== VIT_16s0022g00640, BAG family molecular chaperone regulator 7, Vitis vinifera ==

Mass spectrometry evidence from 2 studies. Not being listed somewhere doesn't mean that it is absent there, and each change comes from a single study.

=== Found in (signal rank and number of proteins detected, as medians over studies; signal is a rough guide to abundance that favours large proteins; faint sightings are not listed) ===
leaf petiole (Vitis vinifera with Grapevine red blotch virus); rank 820 of 4000 (1 study)
young leaf (Vitis vinifera with Grapevine red blotch virus); rank 870 of 2400 (1 study)
young leaf; rank 880 of 2400 (1 study)
leaf petiole; rank 1200 of 3900 (1 study)
leaf (Vitis vinifera with Grapevine red blotch virus); rank 1200 of 2400 (1 study)
leaf; rank 1400 of 2300 (1 study)

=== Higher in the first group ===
berry mesocarp of Niagara Rosada grapevine; veraison vs pre-veraison: 3.2-fold (n=3)
berry mesocarp of Niagara Rosada grapevine; post-veraison vs pre-veraison: 2.7-fold (n=3)